## Liver proteome of male mice fed a fast food-mimicking diet versus a low-fat diet for 24 weeks

Adult male mice were fed either a fast food-mimicking diet, designed to resemble a human Western diet rich in fat and sugar, or a low-fat control diet for 24 weeks at standard 22 °C housing. On this diet the mice develop steatotic liver disease with steatohepatitis (MASH), a condition marked by fat accumulation, inflammation and liver-cell injury, often with scarring. Whole liver tissue was analysed by label-free data-independent mass spectrometry.

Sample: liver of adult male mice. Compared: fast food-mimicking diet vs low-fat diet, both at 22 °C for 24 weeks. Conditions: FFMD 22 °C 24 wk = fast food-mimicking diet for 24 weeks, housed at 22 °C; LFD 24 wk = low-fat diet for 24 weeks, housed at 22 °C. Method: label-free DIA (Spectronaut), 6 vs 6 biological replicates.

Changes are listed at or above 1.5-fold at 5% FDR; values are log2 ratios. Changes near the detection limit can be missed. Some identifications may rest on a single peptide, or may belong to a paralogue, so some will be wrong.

Of 6076 proteins compared, 221 were higher and 47 lower in “FFMD 22 °C 24 wk” than in “LFD 24 wk”.

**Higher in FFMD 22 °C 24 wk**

| gene | protein name | log2 fold change | consistent replicates | q |
| --- | --- | --- | --- | --- |
| Gpnmb | Transmembrane glycoprotein NMB | +3.9 | 6/6 | 0.0001 |
| Clec1b | C-type lectin domain family 1 member B | +2.6 | 4/4 | 0.02 |
| Ifi27l2b | Interferon alpha-inducible protein 27-like protein 2B | +2.6 | 6/6 | 0.01 |
| Lpcat2 | Lysophosphatidylcholine acyltransferase 2 | +2.4 | 6/6 | 0.002 |
| Arhgap25 | Rho GTPase-activating protein 25 | +2.1 | 6/6 | 0.04 |
| Lgals3 | Galectin-3 | +2.1 | 6/6 | 0.0003 |
| Basp1 | Brain acid soluble protein 1 | +2.1 | 6/6 | 0.002 |
| Gstm3 | Glutathione S-transferase Mu 3 | +2.0 | 6/6 | 0.02 |
| Q91WD4 | UPF0415 protein C7orf25 homolog | +2.0 | 2/2 | 0.03 |
| Hk2 | Hexokinase-2 | +2.0 | 6/6 | 0.02 |
| Uap1l1 | UDP-N-acetylhexosamine pyrophosphorylase-like protein 1 | +1.9 | 6/6 | 0.001 |
| Col15a1 | Collagen alpha-1(XV) chain | +1.9 | 6/6 | 0.009 |
| Lpcat1 | Lysophosphatidylcholine acyltransferase 1 | +1.9 | 5/5 | 0.02 |
| S100a9 | Protein S100-A9 | +1.8 | 6/6 | 0.005 |
| Gpsm3 | G-protein-signaling modulator 3 | +1.8 | 6/6 | 0.003 |
| Cd74 | H-2 class II histocompatibility antigen gamma chain | +1.8 | 6/6 | 0.01 |
| Eln | Elastin | +1.8 | 5/5 | 0.03 |
| Pltp | Phospholipid transfer protein | +1.8 | 6/6 | 0.0005 |
| Dock2 | Dedicator of cytokinesis protein 2 | +1.8 | 6/6 | 0.005 |
| Myo1g | Unconventional myosin-Ig | +1.7 | 6/6 | 0.01 |
| Evl | Ena/VASP-like protein | +1.7 | 6/6 | 0.0009 |
| Ace | Angiotensin-converting enzyme | +1.7 | 5/5 | 0.02 |
| Il1rn | Interleukin-1 receptor antagonist protein | +1.7 | 6/6 | 0.04 |
| Hspb1 | Heat shock protein beta-1 | +1.7 | 6/6 | 0.01 |
| Plin4 | Perilipin-4 | +1.6 | 6/6 | 0.03 |
| Cd68 | Macrosialin | +1.6 | 6/6 | 0.0007 |
| H2-Aa | H-2 class II histocompatibility antigen, A-B alpha chain | +1.6 | 6/6 | 0.005 |
| Col14a1 | Collagen alpha-1(XIV) chain | +1.6 | 6/6 | 0.004 |
| Tmsb10 | Thymosin beta-10 | +1.6 | 6/6 | 0.02 |
| Pdlim2 | PDZ and LIM domain protein 2 | +1.5 | 6/6 | 0.007 |
| C1qb | Complement C1q subcomponent subunit B | +1.5 | 6/6 | 0.005 |
| Cd180 | CD180 antigen | +1.5 | 6/6 | 0.002 |
| Crip1 | Cysteine-rich protein 1 | +1.5 | 6/6 | 0.004 |
| Gpc6 | Glypican-6 | +1.5 | 6/6 | 0.009 |
| S100a4 | Protein S100-A4 | +1.5 | 6/6 | 0.006 |
| Lcp2 | Lymphocyte cytosolic protein 2 | +1.5 | 6/6 | 0.05 |
| Capg | Macrophage-capping protein | +1.5 | 6/6 | 0.002 |
| Rac2 | Ras-related C3 botulinum toxin substrate 2 | +1.5 | 6/6 | 0.003 |
| Hk3 | Hexokinase-3 | +1.5 | 6/6 | 0.0005 |
| Ptprc | Receptor-type tyrosine-protein phosphatase C | +1.5 | 6/6 | 0.007 |
| H1-5 | Histone H1.5 | +1.5 | 6/6 | 0.005 |
| Ncf1 | Neutrophil cytosol factor 1 | +1.4 | 5/5 | 0.02 |
| Vcam1 | Vascular cell adhesion protein 1 | +1.4 | 6/6 | 0.004 |
| Csprs | Component of Sp100-rs | +1.4 | 3/3 | 0.04 |
| Soat1 | Sterol O-acyltransferase 1 | +1.4 | 6/6 | 0.003 |
| Thbs4 | Thrombospondin-4 | +1.4 | 2/2 | 0.005 |
| Anxa5 | Annexin A5 | +1.4 | 6/6 | 0.002 |
| Trim26 | Tripartite motif-containing protein 26 | +1.4 | 6/6 | 0.04 |
| Apoa4 | Apolipoprotein A-IV | +1.4 | 6/6 | 0.02 |
| Hcls1 | Hematopoietic lineage cell-specific protein | +1.4 | 6/6 | 0.003 |
| Myo1f | Unconventional myosin-If | +1.4 | 6/6 | 0.007 |
| Tnfaip8l2 | Tumor necrosis factor alpha-induced protein 8-like protein 2 | +1.4 | 6/6 | 0.01 |
| Cybb | NADPH oxidase 2 | +1.3 | 6/6 | 0.003 |
| Gltp | Glycolipid transfer protein | +1.3 | 6/6 | 0.0005 |
| Cd5l | CD5 antigen-like | +1.3 | 6/6 | 0.003 |
| Ltf | Lactotransferrin | +1.3 | 6/6 | 0.006 |
| Pkm | Pyruvate kinase PKM | +1.3 | 6/6 | 0.0002 |
| Apoe | Apolipoprotein E | +1.3 | 6/6 | 0.003 |
| Anxa3 | Annexin A3 | +1.3 | 6/6 | 0.002 |
| Iqgap1 | Ras GTPase-activating-like protein IQGAP1 | +1.3 | 6/6 | 0.0003 |
| Fcer1g | High affinity immunoglobulin epsilon receptor subunit gamma | +1.3 | 6/6 | 0.02 |
| Gbp2 | Guanylate-binding protein 2 | +1.3 | 6/6 | 0.005 |
| Itgb2 | Integrin beta-2 | +1.3 | 6/6 | 0.005 |
| Vat1 | Synaptic vesicle membrane protein VAT-1 homolog | +1.3 | 6/6 | 0.0006 |
| H2-Ab1 | H-2 class II histocompatibility antigen, A beta chain | +1.3 | 6/6 | 0.004 |
| Mpeg1 | Macrophage-expressed gene 1 protein | +1.2 | 6/6 | 0.004 |
| Jchain | Immunoglobulin J chain | +1.2 | 6/6 | 0.007 |
| C1qa | Complement C1q subcomponent subunit A | +1.2 | 6/6 | 0.03 |
| Anxa2 | Annexin A2 | +1.2 | 6/6 | 0.002 |
| Q8R3Y5 | Uncharacterized protein C19orf47 homolog | +1.2 | 6/6 | 0.01 |
| Syk | Tyrosine-protein kinase SYK | +1.2 | 6/6 | 0.004 |
| Cd48 | CD48 antigen | +1.2 | 6/6 | 0.02 |
| Icam1 | Intercellular adhesion molecule 1 | +1.2 | 6/6 | 0.003 |
| Cotl1 | Coactosin-like protein | +1.2 | 6/6 | 0.0003 |
| C1qc | Complement C1q subcomponent subunit C | +1.2 | 6/6 | 0.006 |
| Ncf2 | Neutrophil cytosol factor 2 | +1.2 | 6/6 | 0.005 |
| Acaa1b | 3-ketoacyl-CoA thiolase B, peroxisomal | +1.2 | 6/6 | 0.02 |
| Mpo | Myeloperoxidase | +1.2 | 6/6 | 0.02 |
| Lgals1 | Galectin-1 | +1.1 | 6/6 | 0.04 |
| Tbxas1 | Thromboxane-A synthase | +1.1 | 6/6 | 0.02 |
| Lsp1 | Lymphocyte-specific protein 1 | +1.1 | 6/6 | 0.03 |
| P01654 | Ig kappa chain V-III region PC 2880/PC 1229 | +1.1 | 6/6 | 0.04 |
| Themis2 | Protein THEMIS2 | +1.1 | 5/5 | 0.03 |
| Flnc | Filamin-C | +1.1 | 6/6 | 0.003 |
| Prelp | Prolargin | +1.1 | 6/6 | 0.02 |
| Pycard | Apoptosis-associated speck-like protein containing a CARD | +1.1 | 6/6 | 0.003 |
| Csrp1 | Cysteine and glycine-rich protein 1 | +1.1 | 6/6 | 0.005 |
| Rcn3 | Reticulocalbin-3 | +1.1 | 6/6 | 0.03 |
| Serpinh1 | Serpin H1 | +1.1 | 6/6 | 0.004 |
| Krt7 | Keratin, type II cytoskeletal 7 | +1.1 | 6/6 | 0.04 |
| Rtn4 | Reticulon-4 | +1.1 | 6/6 | 0.004 |
| Cyrib | CYFIP-related Rac1 interactor B | +1.1 | 6/6 | 0.002 |
| Niban1 | Protein Niban 1 | +1.1 | 6/6 | 0.004 |
| Marcks | Myristoylated alanine-rich C-kinase substrate | +1.1 | 6/6 | 0.01 |
| Ptgis | Prostacyclin synthase | +1.0 | 6/6 | 0.005 |
| Stk39 | STE20/SPS1-related proline-alanine-rich protein kinase | +1.0 | 6/6 | 0.02 |
| Tagln2 | Transgelin-2 | +1.0 | 6/6 | 0.01 |
| Bgn | Biglycan | +1.0 | 6/6 | 0.03 |
| Kctd12 | BTB/POZ domain-containing protein KCTD12 | +1.0 | 6/6 | 0.0005 |
| Cd9 | CD9 antigen | +1.0 | 5/5 | 0.03 |
| Plekho2 | Pleckstrin homology domain-containing family O member 2 | +1.0 | 6/6 | 0.01 |
| Oxct1 | Succinyl-CoA:3-ketoacid coenzyme A transferase 1, mitochondrial | +1.0 | 6/6 | 0.02 |
| Myof | Myoferlin | +1.0 | 6/6 | 0.01 |
| Tpd52 | Tumor protein D52 | +1.0 | 6/6 | 0.02 |
| Apob | Apolipoprotein B-100 | +1.0 | 6/6 | 0.002 |
| Acot9 | Acyl-coenzyme A thioesterase 9, mitochondrial | +1.0 | 6/6 | 0.003 |
| Rab8b | Ras-related protein Rab-8B | +1.0 | 6/6 | 0.003 |
| Cygb | Cytoglobin | +1.0 | 6/6 | 0.02 |
| Arhgdib | Rho GDP-dissociation inhibitor 2 | +1.0 | 6/6 | 0.006 |
| Tpm4 | Tropomyosin alpha-4 chain | +1.0 | 6/6 | 0.02 |
| Prkch | Protein kinase C eta type | +1.0 | 6/6 | 0.007 |
| S100a8 | Protein S100-A8 | +1.0 | 6/6 | 0.04 |
| Kctd8 | BTB/POZ domain-containing protein KCTD8 | +1.0 | 6/6 | 0.02 |
| G6pdx | Glucose-6-phosphate 1-dehydrogenase X | +1.0 | 6/6 | 0.003 |
| Acyp2 | Acylphosphatase-2 | +0.9 | 6/6 | 0.02 |
| Fermt3 | Fermitin family homolog 3 | +0.9 | 6/6 | 0.006 |
| Vim | Vimentin | +0.9 | 6/6 | 0.002 |
| Abhd12 | Lysophosphatidylserine lipase ABHD12 | +0.9 | 6/6 | 0.0005 |
| Ckb | Creatine kinase B-type | +0.9 | 6/6 | 0.008 |
| Zfpl1 | Zinc finger protein-like 1 | +0.9 | 6/6 | 0.02 |
| Rbp1 | Retinol-binding protein 1 | +0.9 | 6/6 | 0.04 |
| Tagln3 | Transgelin-3 | +0.9 | 6/6 | 0.02 |
| Dbn1 | Drebrin | +0.9 | 6/6 | 0.04 |
| Cyth4 | Cytohesin-4 | +0.9 | 6/6 | 0.04 |
| Coro1a | Coronin-1A | +0.9 | 6/6 | 0.009 |
| Mcm3 | DNA replication licensing factor MCM3 | +0.9 | 6/6 | 0.02 |
| Casp1 | Caspase-1 | +0.9 | 6/6 | 0.01 |
| Fscn1 | Fascin | +0.9 | 6/6 | 0.006 |
| Anxa1 | Annexin A1 | +0.9 | 6/6 | 0.005 |
| Elmo1 | Engulfment and cell motility protein 1 | +0.9 | 6/6 | 0.009 |
| Paox | Peroxisomal N(1)-acetyl-spermine/spermidine oxidase | +0.9 | 6/6 | 0.01 |
| Ermp1 | Endoplasmic reticulum metallopeptidase 1 | +0.9 | 6/6 | 0.01 |
| Tgm2 | Protein-glutamine gamma-glutamyltransferase 2 | +0.9 | 6/6 | 0.01 |
| Slc35f6 | Solute carrier family 35 member F6 | +0.9 | 6/6 | 0.01 |
| Ptgr1 | Prostaglandin reductase 1 | +0.9 | 6/6 | 0.04 |
| Ngp | Neutrophilic granule protein | +0.9 | 6/6 | 0.05 |
| Mlkl | Mixed lineage kinase domain-like protein | +0.9 | 6/6 | 0.003 |
| Serpinb6 | Serpin B6 | +0.8 | 6/6 | 0.0003 |
| Atp5if1 | ATPase inhibitor, mitochondrial | +0.8 | 6/6 | 0.03 |
| Renbp | N-acylglucosamine 2-epimerase | +0.8 | 6/6 | 0.006 |
| Ankrd13a | Ankyrin repeat domain-containing protein 13A | +0.8 | 6/6 | 0.03 |
| Psap | Prosaposin | +0.8 | 6/6 | 0.02 |
| Endod1 | Endonuclease domain-containing 1 protein | +0.8 | 6/6 | 0.01 |
| Pxdn | Peroxidasin homolog | +0.8 | 6/6 | 0.02 |
| Pea15 | Astrocytic phosphoprotein PEA-15 | +0.8 | 6/6 | 0.02 |
| S100a10 | Protein S100-A10 | +0.8 | 6/6 | 0.04 |
| Ighm | Immunoglobulin heavy constant mu | +0.8 | 6/6 | 0.04 |
| Sh3kbp1 | SH3 domain-containing kinase-binding protein 1 | +0.8 | 6/6 | 0.05 |
| Acaa1a | 3-ketoacyl-CoA thiolase A, peroxisomal | +0.8 | 6/6 | 0.04 |
| Lamp1 | Lysosome-associated membrane glycoprotein 1 | +0.8 | 6/6 | 0.003 |
| Gtf2h4 | General transcription factor IIH subunit 4 | +0.8 | 6/6 | 0.005 |
| Cstb | Cystatin-B | +0.8 | 6/6 | 0.04 |
| Cd36 | Platelet glycoprotein 4 | +0.8 | 6/6 | 0.02 |
| Epx | Eosinophil peroxidase | +0.8 | 6/6 | 0.02 |
| Ctss | Cathepsin S | +0.8 | 6/6 | 0.003 |
| Atp9a | Probable phospholipid-transporting ATPase IIA | +0.8 | 6/6 | 0.02 |
| Fam107b | Protein FAM107B | +0.8 | 6/6 | 0.03 |
| Msr1 | Macrophage scavenger receptor types I and II | +0.7 | 6/6 | 0.005 |
| Cd44 | CD44 antigen | +0.7 | 5/5 | 0.04 |
| Nceh1 | Neutral cholesterol ester hydrolase 1 | +0.7 | 6/6 | 0.01 |
| Me2 | NAD-dependent malic enzyme, mitochondrial | +0.7 | 6/6 | 0.02 |
| Ifi211 | Interferon-activable protein 211 | +0.7 | 6/6 | 0.04 |
| Ctsd | Cathepsin D | +0.7 | 6/6 | 0.001 |
| Ppp1r9b | Neurabin-2 | +0.7 | 6/6 | 0.03 |
| Atad5 | ATPase family AAA domain-containing protein 5 | +0.7 | 6/6 | 0.02 |
| Rptor | Regulatory-associated protein of mTOR | +0.7 | 6/6 | 0.03 |
| Calm1/Calm2/Calm3 | Calmodulin-1 | +0.7 | 6/6 | 0.02 |
| Plod1 | Procollagen-lysine,2-oxoglutarate 5-dioxygenase 1 | +0.7 | 6/6 | 0.005 |
| Aifm2 | Ferroptosis suppressor protein 1 | +0.7 | 6/6 | 0.008 |
| Fabp4 | Fatty acid-binding protein, adipocyte | +0.7 | 6/6 | 0.03 |
| Atp6v1d | V-type proton ATPase subunit D | +0.7 | 6/6 | 0.02 |
| Ptgs1 | Prostaglandin G/H synthase 1 | +0.7 | 6/6 | 0.01 |
| Nid1 | Nidogen-1 | +0.7 | 6/6 | 0.03 |
| Sod3 | Extracellular superoxide dismutase [Cu-Zn] | +0.7 | 6/6 | 0.04 |
| Lcp1 | Plastin-2 | +0.7 | 6/6 | 0.007 |
| Aif1 | Allograft inflammatory factor 1 | +0.7 | 6/6 | 0.02 |
| Slc44a2 | Choline transporter-like protein 2 | +0.7 | 6/6 | 0.04 |
| Flna | Filamin-A | +0.7 | 6/6 | 0.02 |
| Col6a2 | Collagen alpha-2(VI) chain | +0.7 | 6/6 | 0.04 |
| Palm | Paralemmin-1 | +0.7 | 6/6 | 0.04 |
| Mcam | Cell surface glycoprotein MUC18 | +0.7 | 6/6 | 0.04 |
| Vav1 | Proto-oncogene vav | +0.7 | 6/6 | 0.03 |
| Nid2 | Nidogen-2 | +0.7 | 6/6 | 0.02 |
| Atp6v1c1 | V-type proton ATPase subunit C 1 | +0.7 | 6/6 | 0.02 |
| Pex11a | Peroxisomal membrane protein 11A | +0.7 | 6/6 | 0.04 |
| Marcksl1 | MARCKS-related protein | +0.7 | 6/6 | 0.05 |
| H1-1 | Histone H1.1 | +0.7 | 6/6 | 0.04 |
| Tmem43 | Transmembrane protein 43 | +0.7 | 6/6 | 0.01 |
| Ehd4 | EH domain-containing protein 4 | +0.7 | 6/6 | 0.003 |
| Emilin1 | EMILIN-1 | +0.7 | 6/6 | 0.03 |
| Zc3h6 | Zinc finger CCCH domain-containing protein 6 | +0.7 | 6/6 | 0.02 |
| Atp6v1e1 | V-type proton ATPase subunit E 1 | +0.6 | 6/6 | 0.005 |
| Rhog | Rho-related GTP-binding protein RhoG | +0.6 | 6/6 | 0.01 |
| Ifi30 | Gamma-interferon-inducible lysosomal thiol reductase | +0.6 | 6/6 | 0.04 |
| Acp2 | Lysosomal acid phosphatase | +0.6 | 6/6 | 0.01 |
| Rpa3 | Replication protein A 14 kDa subunit | +0.6 | 6/6 | 0.03 |
| Psmb9 | Proteasome subunit beta type-9 | +0.6 | 6/6 | 0.005 |
| Zyx | Zyxin | +0.6 | 6/6 | 0.01 |
| Stom | Stomatin | +0.6 | 6/6 | 0.003 |
| Rps6ka1 | Ribosomal protein S6 kinase alpha-1 | +0.6 | 6/6 | 0.05 |
| Septin4 | Septin-4 | +0.6 | 6/6 | 0.01 |
| Ehhadh | Peroxisomal bifunctional enzyme | +0.6 | 6/6 | 0.02 |
| Col6a1 | Collagen alpha-1(VI) chain | +0.6 | 6/6 | 0.03 |
| Prxl2a | Peroxiredoxin-like 2A | +0.6 | 6/6 | 0.009 |
| Cmtm6 | CKLF-like MARVEL transmembrane domain-containing protein 6 | +0.6 | 6/6 | 0.03 |
| Entpd1 | Ectonucleoside triphosphate diphosphohydrolase 1 | +0.6 | 6/6 | 0.03 |
| Ostf1 | Osteoclast-stimulating factor 1 | +0.6 | 6/6 | 0.03 |
| Atp6v1g1 | V-type proton ATPase subunit G 1 | +0.6 | 6/6 | 0.01 |
| Gsn | Gelsolin | +0.6 | 6/6 | 0.005 |
| Hk1 | Hexokinase-1 | +0.6 | 6/6 | 0.01 |
| Bin2 | Bridging integrator 2 | +0.6 | 6/6 | 0.02 |
| Slc3a2 | Amino acid transporter heavy chain SLC3A2 | +0.6 | 6/6 | 0.03 |
| Atp6v1b2 | V-type proton ATPase subunit B, brain isoform | +0.6 | 6/6 | 0.02 |
| Ywhah | 14-3-3 protein eta | +0.6 | 6/6 | 0.01 |
| Gbp3 | Guanylate-binding protein 3 | +0.6 | 6/6 | 0.04 |
| Vasp | Vasodilator-stimulated phosphoprotein | +0.6 | 6/6 | 0.03 |
| Stx7 | Syntaxin-7 | +0.6 | 6/6 | 0.004 |
| Pip4k2a | Phosphatidylinositol 5-phosphate 4-kinase type-2 alpha | +0.6 | 6/6 | 0.02 |
| Lamc1 | Laminin subunit gamma-1 | +0.6 | 6/6 | 0.04 |
| Kdsr | 3-ketodihydrosphingosine reductase | +0.6 | 6/6 | 0.03 |

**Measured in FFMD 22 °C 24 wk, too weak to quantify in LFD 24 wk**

| gene | name | replicates detected |
| --- | --- | --- |
| H2-Eb1 | H-2 class II histocompatibility antigen, E-B beta chain | 6/6 |

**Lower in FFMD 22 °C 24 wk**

| gene | name | log2 fold change | consistent replicates | q |
| --- | --- | --- | --- | --- |
| Ell | RNA polymerase II elongation factor ELL | -2.9 | 4/4 | 0.04 |
| Hsd3b5 | NADPH-dependent 3-keto-steroid reductase Hsd3b5 | -2.1 | 3/3 | 0.02 |
| Slco1a1 | Solute carrier organic anion transporter family member 1A1 | -1.5 | 6/6 | 0.04 |
| Gas2l1 | GAS2-like protein 1 | -1.4 | 5/6 | 0.04 |
| C8b | Complement component C8 beta chain | -1.4 | 5/6 | 0.03 |
| Map1b | Microtubule-associated protein 1B | -1.2 | 6/6 | 0.005 |
| Slc10a1 | Hepatic sodium/bile acid cotransporter | -1.1 | 6/6 | 0.03 |
| Kyat1 | Kynurenine--oxoglutarate transaminase 1 | -1.1 | 6/6 | 0.01 |
| Urad | 2-oxo-4-hydroxy-4-carboxy-5-ureidoimidazoline decarboxylase | -1.0 | 6/6 | 0.006 |
| Dis3l | DIS3-like exonuclease 1 | -1.0 | 5/5 | 0.03 |
| Tasor2 | Protein TASOR 2 | -1.0 | 3/3 | 0.03 |
| Bdh2 | Dehydrogenase/reductase SDR family member 6 | -1.0 | 6/6 | 0.01 |
| Acp5 | Tartrate-resistant acid phosphatase type 5 | -0.9 | 6/6 | 0.009 |
| Etfbkmt | Electron transfer flavoprotein beta subunit lysine methyltransferase | -0.9 | 6/6 | 0.02 |
| Got1 | Aspartate aminotransferase, cytoplasmic | -0.9 | 6/6 | 0.01 |
| Upb1 | Beta-ureidopropionase | -0.8 | 6/6 | 0.009 |
| Hal | Histidine ammonia-lyase | -0.8 | 6/6 | 0.01 |
| Cth | Cystathionine gamma-lyase | -0.8 | 6/6 | 0.01 |
| TCAIM | T-cell activation inhibitor, mitochondrial | -0.8 | 6/6 | 0.04 |
| Brix1 | Ribosome biogenesis protein BRX1 homolog | -0.7 | 6/6 | 0.02 |
| Slc22a27 | Solute carrier family 22 member 27 | -0.7 | 6/6 | 0.006 |
| Asgr2 | Asialoglycoprotein receptor 2 | -0.7 | 6/6 | 0.02 |
| Aspdh | Aspartate dehydrogenase domain-containing protein | -0.7 | 6/6 | 0.01 |
| Gls2 | Glutaminase liver isoform, mitochondrial | -0.7 | 6/6 | 0.04 |
| Cyp51a1 | Lanosterol 14-alpha demethylase | -0.7 | 6/6 | 0.02 |
| Cps1 | Carbamoyl-phosphate synthase [ammonia], mitochondrial | -0.7 | 6/6 | 0.01 |
| Aadat | Kynurenine/alpha-aminoadipate aminotransferase, mitochondrial | -0.7 | 6/6 | 0.03 |
| Arap3 | Arf-GAP with Rho-GAP domain, ANK repeat and PH domain-containing protein 3 | -0.7 | 6/6 | 0.03 |
| Crebbp | Histone lysine acetyltransferase CREBBP | -0.7 | 6/6 | 0.05 |
| Ddt | D-dopachrome decarboxylase | -0.7 | 6/6 | 0.02 |
| Cd1d1 | Antigen-presenting glycoprotein CD1d1 | -0.7 | 6/6 | 0.02 |
| Arpc1a | Actin-related protein 2/3 complex subunit 1A | -0.7 | 6/6 | 0.03 |
| Adra1b | Alpha-1B adrenergic receptor | -0.7 | 6/6 | 0.03 |
| Gnmt | Glycine N-methyltransferase | -0.7 | 6/6 | 0.003 |
| Gcat | 2-amino-3-ketobutyrate coenzyme A ligase, mitochondrial | -0.7 | 6/6 | 0.007 |
| Fkbp5 | Peptidyl-prolyl cis-trans isomerase FKBP5 | -0.7 | 6/6 | 0.02 |
| Etnk2 | Ethanolamine kinase 2 | -0.7 | 6/6 | 0.02 |
| Gcsh | Glycine cleavage system H protein, mitochondrial | -0.7 | 6/6 | 0.006 |
| Asl | Argininosuccinate lyase | -0.6 | 6/6 | 0.004 |
| Ceacam2 | Cell adhesion molecule CEACAM2 | -0.6 | 6/6 | 0.03 |
| Gne | Bifunctional UDP-N-acetylglucosamine 2-epimerase/N-acetylmannosamine kinase | -0.6 | 6/6 | 0.01 |
| Dmgdh | Dimethylglycine dehydrogenase, mitochondrial | -0.6 | 6/6 | 0.02 |
| Asgr1 | Asialoglycoprotein receptor 1 | -0.6 | 6/6 | 0.02 |
| Prodh2 | Hydroxyproline dehydrogenase | -0.6 | 6/6 | 0.03 |
| Sephs2 | Selenide, water dikinase 2 | -0.6 | 6/6 | 0.01 |
| Nfatc1 | Nuclear factor of activated T-cells, cytoplasmic 1 | -0.6 | 6/6 | 0.03 |
| Micos10 | MICOS complex subunit Mic10 | -0.6 | 6/6 | 0.02 |

Many of the proteins higher on the fast food-mimicking diet mark macrophages and other immune cells, including Gpnmb, galectin-3 (Lgals3), Cd68, NADPH oxidase 2 (Cybb) and MHC class II chains (Cd74, H2-Aa). These cells are typical of lipid-associated macrophages in steatohepatitis. Extracellular matrix proteins such as collagens XIV and XV, elastin and nidogen-1 also rise, while several hepatocyte functions fall, including the bile acid uptake transporter Slc10a1, carbamoyl-phosphate synthase 1 and liver glutaminase. Part of this pattern reflects a shift in the liver's cell makeup toward infiltrating immune and matrix-producing cells, not only changes within hepatocytes.